**Mediator of DNA damage checkpoint protein 1 (MDC1), Homo sapiens (entries 1 to 231 of 927)**

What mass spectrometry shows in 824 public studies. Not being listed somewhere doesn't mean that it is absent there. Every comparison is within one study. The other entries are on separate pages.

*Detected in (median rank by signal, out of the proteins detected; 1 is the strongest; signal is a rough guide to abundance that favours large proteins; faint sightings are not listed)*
spleen | no. 75 of 3200 (1 study)
JJN-3 cells | no. 170 of 8400 (1 study)
prostate tumor orthograft (Homo sapiens with Mus musculus) | no. 100 of 3000 (1 study)
NCI-H929 cells | no. 250 of 8500 (1 study)
KBM-7 cells | no. 270 of 7500 (1 study)
MEL202 R625G-DEG cells | no. 340 of 7900 (1 study)
HEK293T cells (Homo sapiens with Severe acute respiratory syndrome coronavirus 2) | no. 320 of 5200 (1 study)
testis | no. 370 of 5700 (1 study)
Patu-T cells | no. 260 of 2800 (1 study)
cultured breast cell line | no. 420 of 6900 (1 study)
Hep3B2.1-7 cells | no. 440 of 6600 (1 study)
RC-K8 cells | no. 490 of 7800 (1 study)
OCI-Ly1 cells | no. 510 of 7900 (1 study)
293T cells (Homo sapiens with Severe acute respiratory syndrome coronavirus 2) | no. 510 of 7600 (1 study)
BeWo b30 cells | no. 380 of 4000 (1 study)
KYSE-270 cells | no. 560 of 8300 (1 study)
embryoid bodies | no. 540 of 7200 (1 study)
K029A cells | no. 530 of 6600 (1 study)
OMM2.3 cells | no. 380 of 3300 (1 study)
LNCaP-abl cells | no. 300 of 1900 (1 study)
Expi293F cells | no. 410 of 3400 (1 study)
SK-N-BE(2) cells (Homo sapiens with Human alphaherpesvirus 3) | no. 530 of 5600 (1 study)
D283 Med cells | no. 720 of 9600 (1 study)
SU.86.86 cells | no. 670 of 7900 (1 study)
UM-UC-3 cells | no. 490 of 4100 (2 studies, 450 to 520)
PL-21 cells | no. 570 of 5700 (1 study)
Flp-In T-REx 293 cells | no. 700 of 8300 (1 study)
LM2 cells | no. 720 of 7400 (1 study)
ABC-1 cells | no. 520 of 3300 (1 study)
451Lu cells | no. 560 of 4000 (1 study)
NCI-H660 cells | no. 880 of 9500 (1 study)
SNU-423 cells | no. 740 of 6600 (1 study)
OCI-AML2 cells | no. 680 of 5200 (2 studies, 660 to 700)
SW480 and SW620 cells | no. 580 of 3700 (1 study)
embryonic stem cells | no. 820 of 7100 (6 studies, 470 to 2600)
iPSC-derived neuronal cells | no. 860 of 7600 (1 study)
renal proximal tubular epithelial cells (Homo sapiens with BK polyomavirus) | no. 880 of 7500 (1 study)
Huh7 xenograft tumor (Homo sapiens with Mus musculus) | no. 670 of 4400 (1 study)
WM-266-4 cells | no. 510 of 2500 (1 study)
NALM-6 cells | no. 920 of 8100 (1 study)
renal proximal tubular epithelial cells | no. 890 of 7500 (1 study)
TT cells | no. 940 of 8100 (1 study)
MDA-MB-468 cells | no. 850 of 6200 (4 studies, 470 to 920)
KG-1 cells | no. 840 of 6000 (1 study)
ovarian clear cell carcinoma cells | no. 850 of 6100 (1 study)
SK-MEL-28 cells | no. 1100 of 11000 (1 study)
293T cells | no. 810 of 5400 (2 studies, 500 to 1100)
KMS-34 cells | no. 760 of 4700 (1 study)
SEM cells | no. 1000 of 8100 (1 study)
Huh7 cells (Homo sapiens with MERS coronavirus) | no. 940 of 6900 (1 study)
acute myeloid leukemia cells | no. 760 of 4300 (1 study)
T-REx-293 cells | no. 970 of 7100 (2 studies, 680 to 1300)
Huh7 cells (Homo sapiens with SARS coronavirus) | no. 940 of 6500 (1 study)
1BR3-hTERT cells | no. 1000 of 7400 (1 study)
cultured cancer cells | no. 1100 of 8300 (1 study)
SKM-1 cells | no. 910 of 6000 (1 study)
urothelial cells (Homo sapiens with BK polyomavirus) | no. 1000 of 7500 (1 study)
SNU-C5 cells (Homo sapiens with Escherichia coli) | no. 1100 of 9100 (1 study)
OCI-AML5 cells | no. 920 of 5900 (1 study)
SCC13 cells | no. 790 of 4400 (1 study)
LP-1 cells | no. 1100 of 8100 (1 study)
OCI-AML3 cells | no. 800 of 4300 (3 studies, 670 to 2200)
EOL-1 cells | no. 930 of 5900 (1 study)
iPSC-derived neural cells | no. 1100 of 8300 (1 study)
OVCAR-8 cells | no. 970 of 6300 (2 studies, 700 to 1200)
MD55A3 cells | no. 1100 of 7700 (1 study)
ventricular zone | no. 620 of 2600 (1 study)
SNU-C5 cells | no. 1100 of 8000 (1 study)
HEK293T cells | no. 940 of 5500 (38 studies, middle half 660 to 1500)
HEL92.1.7 cells | no. 980 of 5800 (1 study)
22Rv1 cells | no. 920 of 5100 (9 studies, middle half 620 to 1500)
cancer cell lines | no. 1100 of 6900 (2 studies, 1000 to 1200)
urothelial cells | no. 1100 of 7500 (1 study)
Mono-Mac-6 cells | no. 1000 of 6000 (1 study)
fibroblasts (Homo sapiens with Murine respirovirus) | no. 1100 of 7300 (1 study)
H1299 cells | no. 1100 of 7300 (3 studies, 870 to 3200)
OVCAR-3 cells | no. 1200 of 7300 (3 studies, 1100 to 2600)
prostate cancer cells | no. 1100 of 7100 (3 studies, 790 to 3300)
MDA-MB-435 cells | no. 610 of 2000 (1 study)
CD34+ hematopoietic stem/progenitor cells | no. 1100 of 7000 (1 study)
RPMI-8226 cells | no. 950 of 4900 (3 studies, 920 to 2100)
MM6 cells | no. 1000 of 5900 (1 study)
1321N1 cells | no. 1400 of 11000 (1 study)
CD4+ T cells | no. 1200 of 7700 (3 studies, 870 to 2900)
COR-L24 cells | no. 1300 of 8500 (1 study)
stem cell-derived cerebral organoids | no. 1000 of 5600 (1 study)
HAP1 cells | no. 1200 of 7000 (12 studies, middle half 610 to 1700)
Hs 578T cells | no. 1100 of 5600 (2 studies, 930 to 1200)
HEK293 cells | no. 1100 of 5900 (48 studies, middle half 790 to 1600)
RS4;11 cells | no. 1100 of 5800 (1 study)
ERα-CALUX cells | no. 990 of 4700 (1 study)
mammary xenograft tumor (Homo sapiens with Mus musculus) | no. 1300 of 8100 (1 study)
PLB-985 cells | no. 1100 of 5900 (1 study)
RH36 cells | no. 960 of 4300 (1 study)
BT-20 cells | no. 1300 of 8100 (1 study)
induced pluripotent stem cells | no. 1300 of 7500 (16 studies, middle half 940 to 2000)
SIG-M5 cells | no. 1100 of 5800 (1 study)
KCNR cells | no. 1400 of 8700 (1 study)
diffuse intrinsic pontine glioma cells | no. 770 of 2600 (1 study)
LNCaP AI cells | no. 1300 of 6700 (1 study)
IGROV1 cells | no. 1100 of 5200 (1 study)
HFFF-TERT fibroblasts (Homo sapiens with Human betaherpesvirus 5) | no. 1300 of 7000 (2 studies, 900 to 1700)
U937 cells | no. 1200 of 5400 (6 studies, 270 to 1900)
RERF-LC-KJ cells | no. 900 of 3300 (1 study)
2-cell embryo | no. 1200 of 6100 (1 study)
EBC-1 cells | no. 1300 of 7100 (1 study)
UT-7 cells | no. 1200 of 5900 (1 study)
T-ALL cells | no. 1100 of 4800 (2 studies, 490 to 1700)
KG-1a cells | no. 1200 of 6000 (1 study)
ML-2 cells | no. 1200 of 5800 (1 study)
SET-2 cells | no. 1200 of 5900 (1 study)
TEX cells | no. 1300 of 6800 (1 study)
neuroblastoma cells | no. 860 of 2700 (2 studies, 680 to 1000)
Calu-3 cells (Homo sapiens with Severe acute respiratory syndrome coronavirus 2) | no. 1400 of 7400 (3 studies, 1300 to 3400)
HEK293 Flp-In cells | no. 1600 of 8400 (1 study)
Ishikawa cells | no. 1400 of 6800 (1 study)
LS180 cells | no. 1800 of 11000 (1 study)
MCF7 and T47D cells | no. 1500 of 7400 (1 study)
NCI-H1568 cells | no. 1500 of 7200 (1 study)
HCT116 cells | no. 1300 of 5700 (29 studies, middle half 1000 to 1800)
MAST109 cells | no. 1600 of 8700 (1 study)
peripheral blood AML blasts | no. 1300 of 5500 (1 study)
germinal vesicle oocytes | no. 1400 of 6000 (1 study)
iPS cells | no. 1100 of 3800 (4 studies, 1000 to 2800)
MCF7-TR cells | no. 640 of 1300 (1 study)
DKFZ-BT66 cells | no. 1400 of 5700 (1 study)
SK-BR-3 cells | no. 1300 of 5600 (3 studies, 1000 to 1800)
tumor | no. 1400 of 6200 (1 study)
RKO cells | no. 1400 of 5600 (8 studies, middle half 1000 to 1500)
HBLAK cells | no. 890 of 2400 (1 study)
U2OS cells | no. 1300 of 5400 (17 studies, middle half 880 to 1400)
iPSC-derived cardiac cells | no. 1500 of 6800 (1 study)
Huh7 cells (Homo sapiens with Severe acute respiratory syndrome coronavirus 2) | no. 1400 of 5900 (2 studies, 560 to 2200)
OPM-2 cells | no. 1600 of 8100 (1 study)
SW1990 cells | no. 1500 of 7000 (1 study)
LNCaP cells | no. 1300 of 5000 (8 studies, middle half 1100 to 3100)
Mast97 cells | no. 1700 of 8700 (1 study)
blastocyst | no. 1400 of 5800 (1 study)
C-28/I2 cells | no. 1100 of 3800 (1 study)
SUP-T1 cells | no. 1000 of 3100 (1 study)
QBI-293 cells | no. 1600 of 7000 (1 study)
lentoid bodies | no. 1800 of 8700 (1 study)
N/TERT-1 keratinocytes | no. 1600 of 6900 (1 study)
MDA-MB-231-LM2 cells | no. 1400 of 5600 (1 study)
SW620 cells | no. 1600 of 6500 (3 studies, 1400 to 2900)
pancreatic cancer cells | no. 1500 of 6300 (3 studies, 1100 to 3700)
K562 cells | no. 1500 of 6000 (22 studies, middle half 1100 to 2200)
U1 cells (Homo sapiens with Human immunodeficiency virus 1) | no. 1600 of 6400 (1 study)
H1688 cells | no. 930 of 2200 (1 study)
HL-60 cells | no. 1200 of 3800 (5 studies, 680 to 2300)
gastric cancer cell lines | no. 1700 of 7500 (1 study)
LS1034 cells | no. 1800 of 7900 (1 study)
NB4 cells | no. 1400 of 4900 (2 studies, 870 to 1900)
P12-ICHIKAWA cells | no. 1200 of 3300 (1 study)
DAOY cells | no. 1700 of 7000 (1 study)
SUM159PT cells | no. 1500 of 5600 (5 studies, 840 to 1900)
ME-1 cells | no. 1600 of 5800 (1 study)
T47D cells | no. 1500 of 5200 (6 studies, 1200 to 2700)
iPSC-derived neurons | no. 1700 of 6900 (5 studies, 800 to 4400)
HFFF-TERT fibroblasts (Homo sapiens with Vaccinia virus) | no. 1700 of 6900 (2 studies, 930 to 2500)
peripheral blood leukemia cells | no. 1600 of 5600 (3 studies, 1300 to 1800)
HFFF-TERT fibroblasts | no. 1700 of 6900 (2 studies, 930 to 2500)
PNT1A cells | no. 1500 of 5300 (1 study)
glioblastoma stem cells | no. 1100 of 2900 (2 studies, 860 to 1400)
neural progenitor cells | no. 1800 of 7300 (3 studies, 1800 to 2500)
colon cancer cells | no. 1600 of 6100 (1 study)
BE(2)-C cells | no. 1800 of 7400 (1 study)
Flp-In 293 cells | no. 1900 of 7700 (1 study)
iPSC-derived midbrain progenitor cells | no. 1700 of 6700 (1 study)
A431 cells | no. 1900 of 8000 (2 studies, 1300 to 2500)
SF188 cells | no. 1100 of 2800 (1 study)
GP2d cells | no. 1700 of 6200 (1 study)
VCaP cells | no. 1700 of 6300 (2 studies, 1300 to 2100)
H441 cells | no. 1900 of 7600 (3 studies, 1800 to 2400)
SH-SY5Y cells | no. 1900 of 7500 (13 studies, middle half 1300 to 2200)
HPB-ALL cells | no. 1300 of 3200 (1 study)
WaGa cells (Homo sapiens with Merkel cell polyomavirus) | no. 1400 of 4200 (1 study)
NLF cells | no. 1300 of 3600 (1 study)
HD-MB03 cells | no. 1500 of 4300 (2 studies, 1100 to 1800)
NB1 cells | no. 2000 of 8300 (2 studies, 390 to 3700)
ES-2 cells | no. 1500 of 4800 (1 study)
ChiPS4 cells | no. 1400 of 3900 (1 study)
SD-1 cells | no. 1700 of 5700 (1 study)
NCI-H23 cells | no. 1700 of 6100 (2 studies, 1700 to 1800)
T2 cells | no. 1500 of 4700 (1 study)
medulloblastoma | no. 2000 of 7700 (2 studies, 1800 to 2200)
AC16 cells (Homo sapiens with Severe acute respiratory syndrome coronavirus 2) | no. 1500 of 4400 (1 study)
HT-1080 cells | no. 2100 of 8200 (3 studies, 1200 to 2700)
Huh7 cells | no. 2000 of 7300 (10 studies, middle half 1100 to 2200)
T cells | no. 1400 of 3700 (3 studies, 270 to 3300)
SW480 cells | no. 1900 of 6500 (7 studies, 840 to 4500)
A1847 cells | no. 1500 of 4400 (1 study)
U-87 MG cells | no. 2100 of 7900 (2 studies, 1900 to 2300)
HEL cells | no. 1700 of 5500 (1 study)
Burkitt lymphoma tumor | no. 1600 of 4900 (1 study)
osteosarcoma cells | no. 2000 of 7100 (1 study)
Ewing sarcoma xenograft tumors (Homo sapiens with Mus musculus) | no. 1800 of 5600 (1 study)
PeTa cells | no. 1400 of 3700 (1 study)
U251 cells | no. 1900 of 6600 (2 studies, 1800 to 2100)
bone marrow plasma cells | no. 1600 of 4400 (2 studies, 1200 to 1900)
MO3.13 cells | no. 980 of 1700 (3 studies, 850 to 1000)
SeAx cells | no. 1400 of 3500 (1 study)
BT-549 cells | no. 2000 of 7000 (3 studies, 1900 to 2300)
PEER cells | no. 1400 of 3400 (1 study)
pluripotent stem cell-derived neurons | no. 1500 of 4100 (1 study)
ALL-SIL cells | no. 1400 of 3300 (1 study)
breast | no. 1900 of 5900 (1 study)
NIH:OVCAR-3 cells | no. 1700 of 4900 (1 study)
GAMG cells | no. 2000 of 7000 (2 studies, 1400 to 2700)
naive T cells | no. 1800 of 5400 (1 study)
HK-2 cells (Homo sapiens with Severe acute respiratory syndrome coronavirus 2) | no. 1600 of 4300 (1 study)
hCMEC/D3 cells | no. 1800 of 5500 (2 studies, 1700 to 1900)
Jurkat cells | no. 2000 of 6300 (16 studies, middle half 1400 to 2500)
HMC3 cells | no. 2200 of 8100 (2 studies, 1300 to 3100)
PC-3 and PC-3M cells | no. 1300 of 2600 (1 study)
MOLM-13 cells | no. 1700 of 4800 (4 studies, 1100 to 2700)
medulloblastoma tumor | no. 2200 of 8300 (1 study)
iPSC-derived astrocytes (Homo sapiens with JC polyomavirus) | no. 2100 of 7600 (1 study)
CD8+ T cells | no. 1300 of 2600 (1 study)
SaOS-2 cells | no. 1800 of 5400 (2 studies, 1700 to 1900)
foreskin fibroblasts | no. 2100 of 7200 (1 study)
glioma stem cells | no. 2100 of 7000 (3 studies, 1800 to 2400)
tumor pericytes | no. 1900 of 5600 (1 study)
Kasumi-1 cells | no. 1700 of 4500 (3 studies, 1400 to 1800)
fibroblasts (Homo sapiens with human cytomegalovirus) | no. 2000 of 6600 (1 study)
fibroblasts (Homo sapiens with Human betaherpesvirus 5) | no. 2100 of 6900 (1 study)
OE33 cells | no. 1700 of 4600 (2 studies, 1200 to 2200)
HLE-B3 cells | no. 1700 of 4600 (1 study)
Caco-2 cells (Homo sapiens with Severe acute respiratory syndrome coronavirus 2) | no. 1800 of 5100 (4 studies, 1400 to 2400)
LM3 cells | no. 1900 of 5300 (1 study)
Calu-3 cells | no. 2200 of 7400 (2 studies, 1100 to 3300)